Proteome of human ME-1 acute myeloid leukemia cells [1-339 of 5765]

ME-1 is a human acute myelomonocytic leukemia cell line with inv(16), which fuses CBFB to MYH11. Whole-cell lysates of cultured cells were analysed by label-free mass spectrometry within a panel of leukemia lines.

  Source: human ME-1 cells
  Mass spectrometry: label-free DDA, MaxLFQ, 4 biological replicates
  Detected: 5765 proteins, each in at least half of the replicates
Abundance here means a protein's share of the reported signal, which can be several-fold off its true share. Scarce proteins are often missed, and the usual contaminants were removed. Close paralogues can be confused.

1. Actin, cytoplasmic 2 (ACTG1) [P63261] | 1.4%
2. Myeloperoxidase (MPO) [P05164] | 1.2%
3. Alpha-enolase (ENO1) [P06733] | 1.1%
4. Glyceraldehyde-3-phosphate dehydrogenase (GAPDH) [P04406] | 1.1%
5. Histone H2B type 1-C/E/F/G/I (H2BC4/H2BC12/H2BC12L/…) [P62807] | 1.1%
6. Elongation factor 1-alpha 1 (EEF1A1/EEF1A1P5) [P68104] | 1%
7. Calreticulin (CALR) [P27797] | 0.86%
8. Pyruvate kinase PKM (PKM) [P14618] | 0.83%
9. Heat shock protein HSP 90-beta (HSP90AB1) [P08238] | 0.81%
10. Heat shock cognate 71 kDa protein (HSPA8) [P11142] | 0.68%
11. Vimentin (VIM) [P08670] | 0.59%
12. Tubulin beta chain (TUBB) [P07437] | 0.59%
13. Histone H2A type 2-A (H2AC18/H2AC20) [Q6FI13] | 0.59%
14. Peroxiredoxin-1 (PRDX1) [Q06830] | 0.55%
15. Nucleolin (NCL) [P19338] | 0.54%
16. Histone H4 (H4C1) [P62805] | 0.54%
17. Myosin-9 (MYH9) [P35579] | 0.52%
18. Tubulin alpha-1B chain (TUBA1B) [P68363] | 0.51%
19. DNA-dependent protein kinase catalytic subunit (PRKDC) [P78527] | 0.51%
20. 60 kDa heat shock protein, mitochondrial (HSPD1) [P10809] | 0.47%
21. Histone H1.2 (H1-2) [P16403] | 0.46%
22. Phosphoglycerate kinase 1 (PGK1) [P00558] | 0.46%
23. Heterogeneous nuclear ribonucleoproteins A2/B1 (HNRNPA2B1) [P22626] | 0.46%
24. Nucleophosmin (NPM1) [P06748] | 0.45%
25. Triosephosphate isomerase (TPI1) [P60174] | 0.44%
26. Elongation factor 2 (EEF2) [P13639] | 0.42%
27. Fructose-bisphosphate aldolase A (ALDOA) [P04075] | 0.42%
28. Endoplasmin (HSP90B1) [P14625] | 0.4%
29. ATP synthase F(1) complex subunit beta, mitochondrial (ATP5F1B) [P06576] | 0.39%
30. Protein disulfide-isomerase A3 (PDIA3) [P30101] | 0.36%
31. Calnexin (CANX) [P27824] | 0.36%
32. Moesin (MSN) [P26038] | 0.36%
33. Cofilin-1 (CFL1) [P23528] | 0.36%
34. Heat shock protein HSP 90-alpha (HSP90AA1) [P07900] | 0.35%
35. L-lactate dehydrogenase B chain (LDHB) [P07195] | 0.35%
36. Stress-70 protein, mitochondrial (HSPA9) [P38646] | 0.35%
37. Peptidyl-prolyl cis-trans isomerase A (PPIA) [P62937] | 0.33%
38. ATP synthase F(1) complex subunit alpha, mitochondrial (ATP5F1A) [P25705] | 0.32%
39. Histone H3.2 (H3C15) [Q71DI3] | 0.31%
40. Malate dehydrogenase, mitochondrial (MDH2) [P40926] | 0.29%
41. Heterogeneous nuclear ribonucleoprotein U (HNRNPU) [Q00839] | 0.29%
42. L-lactate dehydrogenase A chain (LDHA) [P00338] | 0.28%
43. Transketolase (TKT) [P29401] | 0.28%
44. Thymosin beta-4 (TMSB4X) [P62328] | 0.28%
45. Leucine-rich PPR motif-containing protein, mitochondrial (LRPPRC) [P42704] | 0.28%
46. Heterogeneous nuclear ribonucleoprotein K (HNRNPK) [P61978] | 0.27%
47. Talin-1 (TLN1) [Q9Y490] | 0.27%
48. Protein disulfide-isomerase (P4HB) [P07237] | 0.26%
49. Neutral alpha-glucosidase AB (GANAB) [Q14697] | 0.26%
50. Endoplasmic reticulum chaperone BiP (HSPA5) [P11021] | 0.26%
51. Protein disulfide-isomerase A6 (PDIA6) [Q15084] | 0.25%
52. Profilin-1 (PFN1) [P07737] | 0.25%
53. Acetyl-CoA acetyltransferase, mitochondrial (ACAT1) [P24752] | 0.25%
54. Leukocyte elastase inhibitor (SERPINB1) [P30740] | 0.25%
55. Lamin-B1 (LMNB1) [P20700] | 0.24%
56. Dolichyl-diphosphooligosaccharide--protein glycosyltransferase subunit 1 (RPN1) [P04843] | 0.23%
57. Fascin (FSCN1) [Q16658] | 0.23%
58. Tropomyosin alpha-3 chain (TPM3) [P06753] | 0.22%
59. Heterogeneous nuclear ribonucleoprotein M (HNRNPM) [P52272] | 0.22%
60. Fatty acid synthase (FASN) [P49327] | 0.22%
61. Rho GDP-dissociation inhibitor 2 (ARHGDIB) [P52566] | 0.22%
62. Histone H1.5 (H1-5) [P16401] | 0.22%
63. 14-3-3 protein epsilon (YWHAE) [P62258] | 0.22%
64. Heterogeneous nuclear ribonucleoprotein A1 (HNRNPA1) [P09651] | 0.21%
65. Peroxiredoxin-6 (PRDX6) [P30041] | 0.21%
66. ATP-citrate synthase (ACLY) [P53396] | 0.21%
67. Inosine-5'-monophosphate dehydrogenase 2 (IMPDH2) [P12268] | 0.21%
68. Prohibitin 1 (PHB1) [P35232] | 0.2%
69. T-complex protein 1 subunit beta (CCT2) [P78371] | 0.2%
70. Transaldolase (TALDO1) [P37837] | 0.2%
71. Elongation factor Tu, mitochondrial (TUFM) [P49411] | 0.19%
72. Transgelin-2 (TAGLN2) [P37802] | 0.19%
73. T-complex protein 1 subunit theta (CCT8) [P50990] | 0.19%
74. Heterogeneous nuclear ribonucleoproteins C1/C2 (HNRNPC) [P07910] | 0.19%
75. Hypoxia up-regulated protein 1 (HYOU1) [Q9Y4L1] | 0.19%
76. Stress-induced-phosphoprotein 1 (STIP1) [P31948] | 0.19%
77. T-complex protein 1 subunit gamma (CCT3) [P49368] | 0.19%
78. 14-3-3 protein zeta/delta (YWHAZ) [P63104] | 0.19%
79. Core histone macro-H2A.1 (MACROH2A1) [O75367] | 0.19%
80. Transitional endoplasmic reticulum ATPase (VCP) [P55072] | 0.19%
81. Plastin-2 (LCP1) [P13796] | 0.19%
82. Glutathione S-transferase P (GSTP1) [P09211] | 0.19%
83. Isocitrate dehydrogenase [NADP], mitochondrial (IDH2) [P48735] | 0.18%
84. Alpha-actinin-4 (ACTN4) [O43707] | 0.18%
85. Glucose-6-phosphate isomerase (GPI) [P06744] | 0.18%
86. Lupus La protein (SSB) [P05455] | 0.18%
87. T-complex protein 1 subunit epsilon (CCT5) [P48643] | 0.18%
88. Aminopeptidase N (ANPEP) [P15144] | 0.18%
89. Cytoplasmic dynein 1 heavy chain 1 (DYNC1H1) [Q14204] | 0.17%
90. ADP/ATP translocase 3 (SLC25A6) [P12236] | 0.17%
91. Exportin-2 (CSE1L) [P55060] | 0.17%
92. Ubiquitin-ribosomal protein eS31 fusion protein (RPS27A) [P62979] | 0.17%
93. ATP-dependent RNA helicase A (DHX9) [Q08211] | 0.17%
94. Vinculin (VCL) [P18206] | 0.17%
95. Clathrin heavy chain 1 (CLTC) [Q00610] | 0.17%
96. Heterogeneous nuclear ribonucleoprotein D0 (HNRNPD) [Q14103] | 0.17%
97. Ubiquitin-like modifier-activating enzyme 1 (UBA1) [P22314] | 0.17%
98. T-complex protein 1 subunit zeta (CCT6A) [P40227] | 0.16%
99. C-1-tetrahydrofolate synthase, cytoplasmic (MTHFD1) [P11586] | 0.16%
100. Poly [ADP-ribose] polymerase 1 (PARP1) [P09874] | 0.16%
101. Transcription intermediary factor 1-beta (TRIM28) [Q13263] | 0.16%
102. Non-selective voltage-gated ion channel VDAC1 (VDAC1) [P21796] | 0.15%
103. Nuclear mitotic apparatus protein 1 (NUMA1) [Q14980] | 0.15%
104. Probable ATP-dependent RNA helicase DDX5 (DDX5) [P17844] | 0.15%
105. Peptidyl-prolyl cis-trans isomerase B (PPIB) [P23284] | 0.15%
106. Catalase (CAT) [P04040] | 0.15%
107. T-complex protein 1 subunit delta (CCT4) [P50991] | 0.15%
108. Interleukin enhancer-binding factor 3 (ILF3) [Q12906] | 0.15%
109. 6-phosphogluconate dehydrogenase, decarboxylating (PGD) [P52209] | 0.15%
110. Protein disulfide-isomerase A4 (PDIA4) [P13667] | 0.15%
111. Adenylyl cyclase-associated protein 1 (CAP1) [Q01518] | 0.15%
112. T-complex protein 1 subunit alpha (TCP1) [P17987] | 0.14%
113. Importin subunit beta-1 (KPNB1) [Q14974] | 0.14%
114. Small ribosomal subunit protein eS4, X isoform (RPS4X) [P62701] | 0.14%
115. Large ribosomal subunit protein uL3 (RPL3) [P39023] | 0.14%
116. Proteasome activator complex subunit 1 (PSME1) [Q06323] | 0.14%
117. Small ribosomal subunit protein uS3 (RPS3) [P23396] | 0.14%
118. GTP-binding nuclear protein Ran (RAN) [P62826] | 0.14%
119. Rab GDP dissociation inhibitor beta (GDI2) [P50395] | 0.14%
120. Trifunctional enzyme subunit alpha, mitochondrial (HADHA) [P40939] | 0.14%
121. Stathmin (STMN1) [P16949] | 0.13%
122. DNA repair nuclease/redox regulator APEX1 (APEX1) [P27695] | 0.13%
123. Heterogeneous nuclear ribonucleoprotein H (HNRNPH1) [P31943] | 0.13%
124. Nucleoside diphosphate kinase B (NME2) [P22392] | 0.13%
125. Protein S100-A4 (S100A4) [P26447] | 0.13%
126. Transferrin receptor protein 1 (TFRC) [P02786] | 0.13%
127. Histone-binding protein RBBP4 (RBBP4) [Q09028] | 0.13%
128. Proliferation-associated protein 2G4 (PA2G4) [Q9UQ80] | 0.13%
129. Heterogeneous nuclear ribonucleoprotein R (HNRNPR) [O43390] | 0.13%
130. SERPINE1 mRNA-binding protein 1 (SERBP1) [Q8NC51] | 0.13%
131. Carnitine O-palmitoyltransferase 1, liver isoform (CPT1A) [P50416] | 0.13%
132. Splicing factor, proline- and glutamine-rich (SFPQ) [P23246] | 0.12%
133. Acidic leucine-rich nuclear phosphoprotein 32 family member A (ANP32A) [P39687] | 0.12%
134. Small ribosomal subunit protein eS1 (RPS3A) [P61247] | 0.12%
135. Phosphoglycerate mutase 1 (PGAM1) [P18669] | 0.12%
136. Heterogeneous nuclear ribonucleoprotein Q (SYNCRIP) [O60506] | 0.12%
137. T-complex protein 1 subunit eta (CCT7) [Q99832] | 0.12%
138. Large ribosomal subunit protein uL4 (RPL4) [P36578] | 0.12%
139. Ras-related protein Rap-1b (RAP1B/RAP1BL) [P61224] | 0.12%
140. Small ribosomal subunit protein uS5 (RPS2) [P15880] | 0.12%
141. Polypyrimidine tract-binding protein 1 (PTBP1) [P26599] | 0.12%
142. Serine/threonine-protein phosphatase 2A 65 kDa regulatory subunit A alpha isoform (PPP2R1A) [P30153] | 0.12%
143. X-ray repair cross-complementing protein 6 (XRCC6) [P12956] | 0.12%
144. Glycogen phosphorylase, liver form (PYGL) [P06737] | 0.12%
145. Heterogeneous nuclear ribonucleoprotein L (HNRNPL) [P14866] | 0.12%
146. Prohibitin-2 (PHB2) [Q99623] | 0.12%
147. DNA replication licensing factor MCM6 (MCM6) [Q14566] | 0.12%
148. MICOS complex subunit MIC60 (IMMT) [Q16891] | 0.12%
149. Bifunctional phosphoribosylaminoimidazole carboxylase/phosphoribosylaminoimidazole succinocarboxamide synthetase (PAICS) [P22234] | 0.12%
150. Large ribosomal subunit protein uL10 (RPLP0/RPLP0P6) [P05388] | 0.11%
151. Non-POU domain-containing octamer-binding protein (NONO) [Q15233] | 0.11%
152. Malate dehydrogenase, cytoplasmic (MDH1) [P40925] | 0.11%
153. High mobility group protein B1 (HMGB1/HMGB1P1) [P09429] | 0.11%
154. Poly(rC)-binding protein 1 (PCBP1) [Q15365] | 0.11%
155. Polyadenylate-binding protein 1 (PABPC1) [P11940] | 0.11%
156. Bifunctional glutamate/proline--tRNA ligase (EPRS1) [P07814] | 0.11%
157. Heat shock 70 kDa protein 4 (HSPA4) [P34932] | 0.11%
158. Glutamate dehydrogenase 1, mitochondrial (GLUD1) [P00367] | 0.11%
159. DNA replication licensing factor MCM3 (MCM3) [P25205] | 0.11%
160. Filamin-A (FLNA) [P21333] | 0.11%
161. Staphylococcal nuclease domain-containing protein 1 (SND1) [Q7KZF4] | 0.11%
162. Large ribosomal subunit protein eL6 (RPL6) [Q02878] | 0.11%
163. Thioredoxin-dependent peroxide reductase, mitochondrial (PRDX3) [P30048] | 0.11%
164. Matrin-3 (MATR3) [A8MXP9] | 0.11%
165. Dolichyl-diphosphooligosaccharide--protein glycosyltransferase subunit 2 (RPN2) [P04844] | 0.11%
166. X-ray repair cross-complementing protein 5 (XRCC5) [P13010] | 0.11%
167. Far upstream element-binding protein 2 (KHSRP) [Q92945] | 0.11%
168. Parkinson disease protein 7 (PARK7) [Q99497] | 0.11%
169. CD44 antigen (CD44) [P16070] | 0.11%
170. ATP-dependent 6-phosphofructokinase, liver type (PFKL) [P17858] | 0.1%
171. NAD(P) transhydrogenase, mitochondrial (NNT) [Q13423] | 0.1%
172. Adenosine deaminase (ADA) [P00813] | 0.1%
173. Adenosylhomocysteinase (AHCY) [P23526] | 0.1%
174. Stalled ribosome sensor GCN1 (GCN1) [Q92616] | 0.1%
175. Spliceosome RNA helicase DDX39B (DDX39B) [Q13838] | 0.1%
176. Ribonuclease inhibitor (RNH1) [P13489] | 0.1%
177. Large ribosomal subunit protein eL8 (RPL7A) [P62424] | 0.1%
178. Superoxide dismutase [Cu-Zn] (SOD1) [P00441] | 0.1%
179. Phosphatidylethanolamine-binding protein 1 (PEBP1) [P30086] | 0.1%
180. Programmed cell death 6-interacting protein (PDCD6IP) [Q8WUM4] | 0.1%
181. Glucosidase 2 subunit beta (PRKCSH) [P14314] | 0.1%
182. Elongation factor 1-gamma (EEF1G) [P26641] | 0.1%
183. Small ribosomal subunit protein RACK1 (RACK1) [P63244] | 0.1%
184. Chloride intracellular channel protein 1 (CLIC1) [O00299] | 0.1%
185. Nucleolar RNA helicase 2 (DDX21) [Q9NR30] | 0.1%
186. Barrier-to-autointegration factor (BANF1) [O75531] | 0.1%
187. U5 small nuclear ribonucleoprotein 200 kDa helicase (SNRNP200) [O75643] | 0.1%
188. DNA replication licensing factor MCM7 (MCM7) [P33993] | 0.1%
189. Small ribosomal subunit protein eS19 (RPS19) [P39019] | 0.099%
190. Large ribosomal subunit protein uL2 (RPL8) [P62917] | 0.099%
191. Creatine kinase B-type (CKB) [P12277] | 0.099%
192. Calmodulin (CALM1) [E7EMB3] | 0.098%
193. Peptidyl-prolyl cis-trans isomerase FKBP4 (FKBP4) [Q02790] | 0.098%
194. SH3 domain-binding glutamic acid-rich-like protein 3 (SH3BGRL3) [Q9H299] | 0.098%
195. DNA replication licensing factor MCM4 (MCM4) [P33991] | 0.098%
196. Heterogeneous nuclear ribonucleoprotein U-like protein 2 (HNRNPUL2) [Q1KMD3] | 0.098%
197. Eukaryotic initiation factor 4A-I (EIF4A1) [P60842] | 0.097%
198. Adenylate kinase 2, mitochondrial (AK2) [P54819] | 0.097%
199. Probable ATP-dependent RNA helicase DDX17 (DDX17) [Q92841] | 0.097%
200. Small ribosomal subunit protein eS10 (RPS10-NUDT3) [S4R435] | 0.097%
201. Multifunctional protein CAD (CAD) [P27708] | 0.097%
202. Small ribosomal subunit protein uS15 (RPS13) [P62277] | 0.096%
203. Spectrin alpha chain, non-erythrocytic 1 (SPTAN1) [Q13813] | 0.096%
204. Protein SET (SET) [Q01105] | 0.095%
205. Non-selective voltage-gated ion channel VDAC2 (VDAC2) [P45880] | 0.095%
206. Serine hydroxymethyltransferase, mitochondrial (SHMT2) [P34897] | 0.095%
207. Trifunctional purine biosynthetic protein adenosine-3 (GART) [P22102] | 0.095%
208. Large ribosomal subunit protein uL5 (RPL11) [P62913] | 0.095%
209. Small ribosomal subunit protein uS4 (RPS9) [P46781] | 0.094%
210. MOB-like protein phocein (MOB4) [Q9Y3A3] | 0.094%
211. DNA topoisomerase 1 (TOP1) [P11387] | 0.094%
212. Large ribosomal subunit protein P2 (RPLP2) [P05387] | 0.092%
213. Large ribosomal subunit protein uL1 (RPL10A) [P62906] | 0.092%
214. Small ribosomal subunit protein uS2 (RPSA) [P08865] | 0.092%
215. Fatty acid-binding protein 5 (FABP5) [Q01469] | 0.092%
216. Large ribosomal subunit protein uL30 (RPL7) [P18124] | 0.092%
217. Proliferating cell nuclear antigen (PCNA) [P12004] | 0.092%
218. Small ribosomal subunit protein uS13 (RPS18) [P62269] | 0.091%
219. Cell division control protein 42 homolog (CDC42) [P60953] | 0.091%
220. Tyrosine--tRNA ligase, cytoplasmic (YARS1) [P54577] | 0.09%
221. Heterogeneous nuclear ribonucleoprotein A0 (HNRNPA0) [Q13151] | 0.09%
222. 14-3-3 protein gamma (YWHAG) [P61981] | 0.09%
223. High mobility group protein HMG-I/HMG-Y (HMGA1) [P17096] | 0.089%
224. Prothymosin alpha (PTMA) [P06454] | 0.089%
225. ATP-dependent RNA helicase DDX1 (DDX1) [Q92499] | 0.087%
226. Macrophage migration inhibitory factor (MIF) [P14174] | 0.087%
227. Spectrin beta chain, non-erythrocytic 1 (SPTBN1) [Q01082] | 0.086%
228. Unconventional myosin-XVIIIa (MYO18A) [Q92614] | 0.086%
229. Coronin-1A (CORO1A) [P31146] | 0.086%
230. Large ribosomal subunit protein uL11 (RPL12) [P30050] | 0.086%
231. Eukaryotic translation initiation factor 3 subunit A (EIF3A) [Q14152] | 0.086%
232. Adenosine 5'-monophosphoramidase HINT1 (HINT1) [P49773] | 0.086%
233. Ras GTPase-activating-like protein IQGAP1 (IQGAP1) [P46940] | 0.085%
234. High mobility group protein B2 (HMGB2) [P26583] | 0.085%
235. Leukotriene A-4 hydrolase (LTA4H) [P09960] | 0.085%
236. Large ribosomal subunit protein eL15 (RPL15) [P61313] | 0.085%
237. Aspartate--tRNA ligase, cytoplasmic (DARS1) [P14868] | 0.085%
238. Heterogeneous nuclear ribonucleoprotein A3 (HNRNPA3) [P51991] | 0.084%
239. Dolichyl-diphosphooligosaccharide--protein glycosyltransferase 48 kDa subunit (DDOST) [P39656] | 0.084%
240. Eukaryotic translation initiation factor 5A-1 (EIF5A/EIF5AL1) [P63241] | 0.084%
241. DNA replication licensing factor MCM5 (MCM5) [P33992] | 0.083%
242. Dihydrolipoyllysine-residue acetyltransferase component of pyruvate dehydrogenase complex, mitochondrial (DLAT) [P10515] | 0.083%
243. Pre-mRNA-processing-splicing factor 8 (PRPF8) [Q6P2Q9] | 0.083%
244. Elongation factor 1-delta (EEF1D) [P29692] | 0.082%
245. Large ribosomal subunit protein eL13 (RPL13) [P26373] | 0.081%
246. Valine--tRNA ligase (VARS1) [P26640] | 0.081%
247. Thioredoxin domain-containing protein 5 (TXNDC5) [Q8NBS9] | 0.08%
248. Prostaglandin E synthase 3 (PTGES3) [Q15185] | 0.08%
249. Ras GTPase-activating-like protein IQGAP2 (IQGAP2) [Q13576] | 0.08%
250. Citrate synthase, mitochondrial (CS) [O75390] | 0.08%
251. Inorganic pyrophosphatase (PPA1) [Q15181] | 0.08%
252. Fumarate hydratase, mitochondrial (FH) [P07954] | 0.08%
253. Protein diaphanous homolog 1 (DIAPH1) [O60610] | 0.079%
254. WD repeat-containing protein 1 (WDR1) [O75083] | 0.079%
255. 14-3-3 protein theta (YWHAQ) [P27348] | 0.079%
256. Tubulin--tyrosine ligase-like protein 12 (TTLL12) [Q14166] | 0.078%
257. Large ribosomal subunit protein uL18 (RPL5) [P46777] | 0.077%
258. Large ribosomal subunit protein uL22 (RPL17) [P18621] | 0.077%
259. Importin-5 (IPO5) [O00410] | 0.077%
260. Nucleoprotein TPR (TPR) [P12270] | 0.077%
261. Small ribosomal subunit protein eS12 (RPS12) [P25398] | 0.076%
262. Small ribosomal subunit protein eS25 (RPS25) [P62851] | 0.076%
263. Nuclear autoantigenic sperm protein (NASP) [P49321] | 0.075%
264. Coatomer subunit alpha (COPA) [P53621] | 0.075%
265. Trifunctional enzyme subunit beta, mitochondrial (HADHB) [P55084] | 0.075%
266. 14-3-3 protein beta/alpha (YWHAB) [P31946] | 0.075%
267. DNA topoisomerase 2-beta (TOP2B) [Q02880] | 0.074%
268. Ras-related protein Rab-11A (RAB11A) [P62491] | 0.074%
269. Nucleolar and coiled-body phosphoprotein 1 (NOLC1) [Q14978] | 0.074%
270. Heterogeneous nuclear ribonucleoprotein F (HNRNPF) [P52597] | 0.074%
271. Transforming protein RhoA (RHOA) [P61586] | 0.073%
272. Aldo-keto reductase family 1 member A1 (AKR1A1) [P14550] | 0.073%
273. DNA replication licensing factor MCM2 (MCM2) [P49736] | 0.073%
274. Catechol O-methyltransferase (COMT) [P21964] | 0.073%
275. Heat shock 70 kDa protein 1A (HSPA1A) [V9GZ37] | 0.073%
276. F-actin-capping protein subunit beta (CAPZB) [P47756] | 0.071%
277. Splicing factor 3B subunit 1 (SF3B1) [O75533] | 0.071%
278. HLA class I histocompatibility antigen, A alpha chain (HLA-A) [P04439] | 0.071%
279. RuvB-like 1 (RUVBL1) [Q9Y265] | 0.071%
280. Exportin-1 (XPO1) [O14980] | 0.07%
281. E3 ubiquitin-protein ligase HUWE1 (HUWE1) [Q7Z6Z7] | 0.07%
282. Small ribosomal subunit protein eS6 (RPS6) [P62753] | 0.07%
283. Small ribosomal subunit protein uS17 (RPS11) [P62280] | 0.07%
284. Cytochrome b-c1 complex subunit 2, mitochondrial (UQCRC2) [P22695] | 0.07%
285. Vacuolar protein sorting-associated protein 35 (VPS35) [Q96QK1] | 0.07%
286. Cullin-associated NEDD8-dissociated protein 1 (CAND1) [Q86VP6] | 0.069%
287. Large ribosomal subunit protein eL18 (RPL18) [Q07020] | 0.069%
288. Small ribosomal subunit protein eS8 (RPS8) [P62241] | 0.068%
289. Fermitin family homolog 3 (FERMT3) [Q86UX7] | 0.068%
290. FACT complex subunit SPT16 (SUPT16H) [Q9Y5B9] | 0.068%
291. Extended synaptotagmin-1 (ESYT1) [Q9BSJ8] | 0.068%
292. RNA-binding motif protein, X chromosome (RBMX) [P38159] | 0.067%
293. Cell cycle and apoptosis regulator protein 2 (CCAR2) [Q8N163] | 0.067%
294. Heat shock protein 75 kDa, mitochondrial (TRAP1) [Q12931] | 0.067%
295. Copine-1 (CPNE1) [Q99829] | 0.067%
296. Serine/arginine-rich splicing factor 1 (SRSF1) [Q07955] | 0.067%
297. Myosin light polypeptide 6 (MYL6) [P60660] | 0.067%
298. rRNA 2'-O-methyltransferase fibrillarin (FBL) [P22087] | 0.067%
299. Structural maintenance of chromosomes protein 3 (SMC3) [Q9UQE7] | 0.066%
300. Delta(3,5)-Delta(2,4)-dienoyl-CoA isomerase, mitochondrial (ECH1) [Q13011] | 0.066%
301. Peroxisomal multifunctional enzyme type 2 (HSD17B4) [P51659] | 0.066%
302. Annexin (ANXA6) [E5RK69] | 0.066%
303. 10 kDa heat shock protein, mitochondrial (HSPE1) [P61604] | 0.066%
304. Actin, alpha cardiac muscle 1 (ACTC1/ACTA1) [P68032] | 0.065%
305. Hematopoietic progenitor cell antigen CD34 (CD34) [P28906] | 0.065%
306. Peroxiredoxin-5, mitochondrial (PRDX5) [P30044] | 0.065%
307. Small ribosomal subunit protein uS10 (RPS20) [P60866] | 0.065%
308. Serine/threonine-protein phosphatase PP1-alpha catalytic subunit (PPP1CA) [P62136] | 0.064%
309. ATP-dependent RNA helicase DDX3X (DDX3X) [O00571] | 0.064%
310. Isoleucine--tRNA ligase, cytoplasmic (IARS1) [P41252] | 0.064%
311. Chromodomain-helicase-DNA-binding protein 4 (CHD4) [Q14839] | 0.064%
312. Actin-related protein 3 (ACTR3) [P61158] | 0.064%
313. Ran-specific GTPase-activating protein (RANBP1) [P43487] | 0.064%
314. Hepatoma-derived growth factor (HDGF) [P51858] | 0.064%
315. Sodium/potassium-transporting ATPase subunit alpha-1 (ATP1A1) [P05023] | 0.063%
316. Asparagine--tRNA ligase, cytoplasmic (NARS1) [O43776] | 0.063%
317. Dipeptidyl peptidase 3 (DPP3) [Q9NY33] | 0.063%
318. S-formylglutathione hydrolase (ESD) [P10768] | 0.062%
319. Thioredoxin (TXN) [P10599] | 0.062%
320. Small ribosomal subunit protein uS9 (RPS16) [P62249] | 0.062%
321. Small ribosomal subunit protein uS7 (RPS5) [P46782] | 0.062%
322. Interleukin enhancer-binding factor 2 (ILF2) [Q12905] | 0.062%
323. Glycine--tRNA ligase (GARS1) [P41250] | 0.061%
324. Non-selective voltage-gated ion channel VDAC3 (VDAC3) [Q9Y277] | 0.061%
325. Thyroid hormone receptor-associated protein 3 (THRAP3) [Q9Y2W1] | 0.061%
326. Arginine--tRNA ligase, cytoplasmic (RARS1) [P54136] | 0.06%
327. Guanine nucleotide-binding protein G(I)/G(S)/G(T) subunit beta-1 (GNB1) [P62873] | 0.06%
328. Leucine--tRNA ligase, cytoplasmic (LARS1) [Q9P2J5] | 0.06%
329. Ras-related protein Rab-1A (RAB1A) [P62820] | 0.06%
330. Structural maintenance of chromosomes protein 1A (SMC1A) [Q14683] | 0.06%
331. Protein FMC1 homolog (FMC1/LUC7L2) [Q96HJ9] | 0.059%
332. Histone H3.1 (H3C1) [P68431] | 0.059%
333. Ras-related protein Rab-7a (RAB7A) [P51149] | 0.059%
334. 116 kDa U5 small nuclear ribonucleoprotein component (EFTUD2) [Q15029] | 0.059%
335. Dedicator of cytokinesis protein 2 (DOCK2) [Q92608] | 0.059%
336. E3 SUMO-protein ligase RanBP2 (RANBP2) [P49792] | 0.059%
337. Ras-related C3 botulinum toxin substrate 2 (RAC2) [P15153] | 0.059%
338. Histone-binding protein RBBP7 (RBBP7) [Q16576] | 0.059%
339. Serine/threonine-protein kinase PAK 2 (PAK2) [Q13177] | 0.058%

Myeloperoxidase ranks second only to cytoplasmic actin, which reflects granulocytic differentiation. Vimentin and thymosin beta-4 are also prominent.